rplV, 50S ribosomal protein L22, Azotobacter vinelandii

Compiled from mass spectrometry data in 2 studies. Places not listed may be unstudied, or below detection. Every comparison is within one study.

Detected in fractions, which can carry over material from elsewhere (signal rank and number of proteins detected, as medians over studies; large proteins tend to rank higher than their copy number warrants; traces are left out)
- cultured cells, outer membrane  rank 19 of 430 (1 study)
- cultured cells, partially purified extract  rank 53 of 1300 (1 study)
- cultured cells, cytoplasm  rank 47 of 750 (1 study)